BCCP1 Biotin carboxyl carrier protein of acetyl-CoA carboxylase 1, chloroplastic in Arabidopsis thaliana

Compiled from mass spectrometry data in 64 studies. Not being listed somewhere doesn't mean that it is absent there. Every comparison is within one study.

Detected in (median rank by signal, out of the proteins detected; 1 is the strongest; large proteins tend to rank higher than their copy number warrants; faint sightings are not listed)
- cell suspension culture	rank 570 of 4800 (1 study)
- cultured cells	rank 560 of 3500 (3 studies, 200 to 760)
- dry seed	rank 630 of 2800 (1 study)
- leaf	rank 610 of 2300 (16 studies, middle half 420 to 1200)
- seedling	rank 870 of 3900 (16 studies, middle half 560 to 1200)
- seed	rank 1300 of 7800 (1 study)
- root	rank 1300 of 6200 (4 studies, 770 to 2100)
- leaf epidermis (Arabidopsis thaliana with Fusarium graminearum)	rank 1200 of 3600 (1 study)
- mature pollen	rank 1200 of 3700 (1 study)
- leaf epidermis	rank 1200 of 3700 (1 study)
- leaf trichomes	rank 630 of 940 (1 study)
- shoot	rank 1300 of 4100 (4 studies, 570 to 1500)
- whole plant	rank 1400 of 4600 (5 studies, 370 to 2700)
- rosette	rank 1700 of 3100 (4 studies, 690 to 2500)

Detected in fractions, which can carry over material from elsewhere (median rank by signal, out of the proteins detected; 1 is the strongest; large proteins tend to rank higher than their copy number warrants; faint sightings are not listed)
- leaf apoplast, apoplastic fluid	rank 240 of 1800 (1 study)
- leaf apoplast, apoplastic fluid (Arabidopsis thaliana with Albugo laibachii)	rank 280 of 2000 (1 study)
- rosette, apoplast	rank 210 of 820 (1 study)
- cell suspension culture, soluble fraction	rank 570 of 6000 (1 study)
- leaf apoplast, apoplastic fluid (Arabidopsis thaliana with Albugo candida)	rank 350 of 2000 (1 study)
- chloroplasts	rank 570 of 3700 (1 study)
- shoot, thylakoids	rank 610 of 2600 (1 study)
- hypocotyl, cytosol	rank 750 of 2900 (1 study)
- seed, monosomes	rank 1300 of 6300 (1 study)
- seed, polysomes	rank 1500 of 5300 (1 study)

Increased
- cold (5 °C, 7 days) in the dark vs 20 °C at standard light, both with dexamethasone [leaves of hydroponically grown Arabidopsis thaliana plants carrying dexamethasone-inducible Agrobacterium ipt (DEX:IPT)]: 2.4×

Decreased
- cold acclimation vs non-acclimated [apoplastic cell wall-associated proteins extracted with CaCl2 from rosettes of Arabidopsis thaliana accession Col-0]: 2.1× (n=4)
- lincomycin vs untreated, in Col-0 [6-day-old Arabidopsis thaliana Col-0 seedlings]: 1.9× (n=3)
- var1-1 mutant vs wild type, under cold stress at 12 °C [whole Arabidopsis thaliana plants]: 1.8× (n=3)
- nitrogen starvation vs control with nitrogen, in atg7 knockout [Arabidopsis thaliana plants]: 1.6× (n=4)
- nitrogen starvation vs control with nitrogen, in atg8 nine-gene mutant [Arabidopsis thaliana plants]: 1.6× (n=4)

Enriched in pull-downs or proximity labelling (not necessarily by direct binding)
- M1-linked tetraubiquitin pull-down vs monoubiquitin [pull-downs from leaves of four-week-old Arabidopsis thaliana plants 24 h after inoculation with Pseudomonas syringae pv. maculicola ES4326]: 2.1× (n=3)
- Turbo-FMT pull-down vs Turbo-YFP pull-down [streptavidin pull-downs of biotinylated proteins from Arabidopsis thaliana seedlings]: 2.8× (n=3)
- TurboID-ROP6 pull-down vs TurboID-YFP alone, both mock-treated [streptavidin pull-downs from 7-day-old Arabidopsis thaliana seedlings expressing TurboID-Venus-ROP6 vs streptavidin pull-downs from 7-day-old Arabidopsis thaliana seedlings expressing TurboID-YFP]: 4.1× (n=3)
- TurboID-ROP6 pull-down vs TurboID-YFP alone, both IAA-treated [streptavidin pull-downs from 7-day-old Arabidopsis thaliana seedlings expressing TurboID-Venus-ROP6 vs streptavidin pull-downs from 7-day-old Arabidopsis thaliana seedlings expressing TurboID-YFP]: 4.2× (n=3)

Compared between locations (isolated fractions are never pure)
- purified trichomes vs trichome-depleted leaf [Arabidopsis thaliana]: 3.5× higher (n=4)